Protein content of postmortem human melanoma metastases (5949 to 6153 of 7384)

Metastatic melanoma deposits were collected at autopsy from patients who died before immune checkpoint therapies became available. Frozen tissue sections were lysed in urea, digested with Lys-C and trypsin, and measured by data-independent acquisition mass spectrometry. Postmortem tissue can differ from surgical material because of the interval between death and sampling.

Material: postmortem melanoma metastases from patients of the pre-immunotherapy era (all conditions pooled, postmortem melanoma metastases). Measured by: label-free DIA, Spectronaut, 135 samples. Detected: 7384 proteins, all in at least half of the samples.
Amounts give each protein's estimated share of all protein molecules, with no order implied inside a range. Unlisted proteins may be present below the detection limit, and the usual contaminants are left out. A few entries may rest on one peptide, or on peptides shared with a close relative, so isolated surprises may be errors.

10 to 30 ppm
  ACTR6
  ACTR8
  AGFG2
  AKR7A3
  ANAPC10
  ANAPC2
  ANAPC5
  ANKRD27
  ANKRD50
  AP1G2
  APOBEC3G
  ARB2A
  ARHGAP26
  ARHGAP5
  ARMCX2
  ATG13
  ATG9A
  ATP2A3
  ATR
  ATRX
  BAG4
  BBX
  BLTP2
  BOLA1
  BOLA3
  BORCS5
  BPTF
  BTN3A3
  C2CD5
  CA5B
  CBLB
  CCDC59
  CDK8
  CDKN2AIPNL
  CEP97
  CHD7
  CHL1
  CHRAC1
  CHUK
  CLP1
  CMPK2
  CMTM6
  COBLL1
  COIL
  COPRS
  COX15
  CPA3
  CRTAC1
  CRYBG3
  DCAF1
  DCUN1D3
  DESI1
  DMAP1
  DMXL1
  DNAJC16
  DNM1
  DNMBP
  DPY19L4
  DUS3L
  ECD
  EEF2K
  FAM120B
  FAS
  FBXO44
  FGFR1OP2
  FIBP
  FNBP4
  FOXRED1
  FRMD4A
  FYTTD1
  GABPB1
  GBP4
  GFM2
  GLE1
  GPALPP1
  GPN1
  GPR155
  HECTD1
  HKDC1
  HPS3
  IFITM2
  IFT20
  IGKV1-27
  IGLV3-1
  INA
  INTS12
  ITFG1
  ITGAL
  JAK1
  KBTBD11
  KEAP1
  KTI12
  LMF1
  LRRC25
  LRRC8C
  MAP4K5
  MAX
  MAZ
  MED13
  MICAL3
  MLKL
  MPHOSPH8
  MRGBP
  MRPL52
  MRPS18C
  MYCBP2
  NAP1L5
  NBAS
  NCKIPSD
  NCS1
  NDUFA1
  NDUFAF8
  NECAP1
  NF1
  NF2
  NOP14
  NSMCE2
  NUDT16L1
  ORC3
  OSBPL11
  PANX1
  PARL
  PARS2
  PCDH7
  PEX6
  PHC3
  PIEZO1
  PIK3R4
  PLCD1
  PLCG2
  POLG
  POLR3A
  POLR3B
  PORCN
  PRKCB
  PRSS23
  PSMG4
  PTPRS
  RARRES2
  RBKS
  RBMS2
  RCOR3
  REG1A
  RIPK2
  RPP40
  RPS6KA5
  RPS6KB1
  RPUSD2
  RPUSD3
  RUNX2
  SAT2
  SDSL
  SEPSECS
  SERINC3
  SH3BP4
  SH3D19
  SKAP2
  SLC26A2
  SLC38A10
  SLC9A6
  SMIM20
  SPARCL1
  ST3GAL1
  ST3GAL4
  STARD13
  SURF1
  TAF7
  TATDN3
  TDRD3
  TK1
  TLE5
  TMEM168
  TMEM175
  TMEM259
  TOE1
  TOMM40L
  TOR4A
  TPCN1
  TRAF2
  TRAM2
  TRIM24
  TRIM32
  TRUB1
  TWSG1
  UBAC1
  UBE2J1
  UBR7
  UQCC6
  URM1
  USP3
  UTP14A
  VEZF1
  VPS41
  VPS50
  WWTR1
  XRN1
  YOD1
  YRDC
  ZBTB33
  ZCCHC8
  ZDHHC5
  ZFAND2B
  ZFP91
  ZKSCAN1
  ZNF579